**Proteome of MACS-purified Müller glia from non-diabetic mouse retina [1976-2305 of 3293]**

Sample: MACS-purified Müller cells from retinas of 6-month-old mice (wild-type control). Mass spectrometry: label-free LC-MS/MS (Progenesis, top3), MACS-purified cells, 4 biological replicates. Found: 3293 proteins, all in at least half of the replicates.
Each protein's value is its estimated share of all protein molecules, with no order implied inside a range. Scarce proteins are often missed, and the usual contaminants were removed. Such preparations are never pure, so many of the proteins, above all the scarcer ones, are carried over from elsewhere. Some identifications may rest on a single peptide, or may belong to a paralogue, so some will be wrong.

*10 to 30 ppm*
• 0610007P14RIK
• 2510003E04RIK
• 4931408C20RIK
• ABHD10
• ABR
• ACSF3
• ADCK1
• ADGRA2 – Adgra2
• AGAP1
• AIG1
• AKT2
• ALG9
• ANO10
• ANO2
• AP1S1
• APRT
• ARIH1
• ATP5D
• ATP5S
• ATP6V1F
• ATP6V1G1
• ATPAF2 – Atpaf2
• BBS2
• BC003331
• BC017158 – BC017158 protein from Phodopus roborovskii
• BCKDHB – Bckdhb
• BIN1
• BLVRB – Blvrb
• BUB3
• C2CD5
• CACNA2D2 – Cacna2d2
• CACNB3 – Cacnb3
• CALU
• CAMK1D
• CAMK2A
• CAMK2B
• CAP2
• CASKIN1 – Caskin1
• CCNY
• CD63
• CHD4
• CHPT1
• CILP
• CISD3
• CLCC1
• CLTA
• CMTM6
• COPG2
• COPZ1
• CPE
• CSNK2A2
• CSNK2B
• CTNND2 – Ctnnd2
• CYTH1
• D15ERTD621E
• DCAKD – Dcakd
• DCTN2
• DDX25
• DGKB
• DIABLO – Diablo
• DIP2B
• DLG3
• DMWD
• DNAAF5 – Dnaaf5
• DNAJB4 – Dnajb4
• DPYD
• ECI2
• EFEMP1 – Efemp1
• EGFR
• EHD4
• EIF5B
• ELP3
• EMC3
• ENDOD1 – Endod1
• EPHA5
• EPHB2
• EPN1
• ERMP1
• ETF1
• ETHE1
• FAH
• Fam114a2 – F1142 protein from Rhegmatorhina hoffmannsi
• FAM126B – Hyccin PI4KA lipid kinase complex subunit 2 from Gallus gallus
• FAM3C
• FAM45A
• FAM63B
• FAM83C
• FARSA – Farsa
• FBXO22
• FBXO6
• FKBP2
• FRYL
• FUK
• FXR1
• G6PC3
• GAA
• GM10093
• GM10116
• GM10334
• Gm20390 – Nucleoside diphosphate kinase from Phodopus roborovskii
• GM6592
• GMPPB – Gmppb
• GMPR
• GNG4
• GNG7
• GRIN1
• GTF2I
• GTPBP1 – Gtpbp1
• GULO
• GULP1
• HACD2
• HDAC6
• HDHD2
• HPCAL1 – Hpcal1
• HSD17B6
• HSPA13
• INPP4A
• IRGM1
• ITGA3
• ITSN1
• JUP
• KLC1
• LAMTOR3 – Lamtor3
• LEMD2
• LGMN
• LHPP
• LPCAT2 – Lpcat2
• LPCAT3 – Lpcat3
• LRRC8B
• MAP1A
• MAP1LC3A
• MAP1LC3B
• MAP1S
• MAP4
• MAPK9
• MARS
• MECP2
• MERTK – Mertk
• MICU1
• MLKL
• MTA2
• MTMR1
• MTSS1L
• MTX3
• MYG1
• N28178
• NAP1L4
• NBEA
• NCOR1
• NCSTN – Ncstn
• NDUFA3 – Ndufa3
• NFASC – Nfasc
• NPEPL1 – Npepl1
• NPM1
• NRD1
• NT5C2
• NUDC
• NUDT16L1
• NUDT21
• OCIAD1 – Ociad1
• OCRL
• OGFRL1 – Ogfrl1
• OGT
• OLFR830
• OSBP
• PACS1
• PACSIN2 – Pacsin2
• PAFAH1B2 – Pafah1b2
• PALM
• PDE12
• PDLIM5 – Pdlim5
• PDS5B
• PIP4K2A
• PIP5K1C
• PITRM1 – Pitrm1
• PLCB1
• PLCD1
• PLS1
• PLSCR3 – Plscr3
• POLDIP2 – Poldip2
• POLR2B
• PORCN – Porcn
• PPIL1
• PPM1A
• PPM1H
• PPP2R5A
• PPP3CC
• PRPS2
• PRPSAP2 – Prpsap2
• PSMA2
• PSMD4
• PTBP2
• RAB33B
• RAB39B
• RAB4A
• RAI14
• RAP1GAP
• RCE1
• RDH13
• RDH8
• REEP2
• RPL19
• RSU1
• RTN4IP1
• SARDH – Sardh
• SARM1
• SBDS
• SELO
• SF3A1
• SFT2D2
• SFXN4
• SGPP1
• SIRT5
• SLC12A9
• SLC13A5
• SLC20A2
• SLC22A17
• SLC23A2
• SLC25A42
• SLC25A46
• SLC25A51
• SLC30A3
• SLC38A1
• SLC44A1
• SLC8A3
• SLC9A6
• SMG1
• SNAP47
• SPCS3
• SPTBN2 – Sptbn2
• SRRT
• SRSF2
• SRSF4
• SSR3
• STK39
• STOM
• STX1A
• STX7
• SYT7
• TAOK1
• TBATA – Tbata
• TBC1D17
• TCAF2
• TEX264
• THRAP3 – Thrap3
• TIMM22
• TK2
• TM9SF4
• TMBIM6 – Tmbim6
• TMEM143 – Transmembrane protein 143 isoform X2 from Erinaceus europaeus
• TMEM175 – Endosomal/lysosomal proton channel TMEM175 from Marmota marmota
• TMEM230 – Transmembrane protein 230 from Trichinella britovi
• TMEM231 – Transmembrane protein 231 from Ailuropoda melanoleuca
• TMLHE – Tmlhe
• TOLLIP – Tollip
• TPP1
• TPPP
• TPRGL – Tprgl
• TRA2B
• TRAPPC1 – Trappc1
• TRAPPC8 – Trappc8
• TRIM28
• TRRAP – Trrap
• TTC7B
• TULP3
• UBE3A
• UBXN4
• UBXN6
• UQCC2
• USP10
• USP46
• VIPR2
• VKORC1L1 – Vkorc1l1
• VPS25
• VPS51
• VTI1B
• VWA8
• WARS2
• WDFY1
• WDR82
• WNK2
• XRN2
• ZDHHC13 – Zdhhc13
• ZFR

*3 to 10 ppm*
• ABCE1
• CAMKK2 – Camkk2
• CCDC93
• CLCN7
• COX5A
• CTPS2
• DOCK1
• ENTPD5 – Entpd5
• ERO1L
• GAB1
• GABRB1 – Gabrb1
• GDAP1L1
• GPR34
• GPX8
• HCFC1
• HDGFRP3 – Hdgfrp3
• HTT
• IMPAD1 – Impad1
• ITFG1
• LCORL – Lcorl
• LPAR1
• LRRC8C
• LY6H
• MAPRE2 – Mapre2
• MFN2
• MOB2
• PNPT1
• PPP2R5C
• PSMC1
• RAB22A
• RBM39
• RPS14
• RPS19
• STRN
• SUSD2
• TBC1D24
• TCEB2
• Tmem129 – TM129 protein from Vidua chalybeata
• Tmem165 – GDT1 family protein from Cardinalis cardinalis
• TMEM199 – Transmembrane protein 199 from Chinchilla lanigera
• Tmem245 – TM245 protein from Catharus fuscescens
• TMPPE – Tmppe
• TNPO3
• UBA5
• VMA21
• WDR11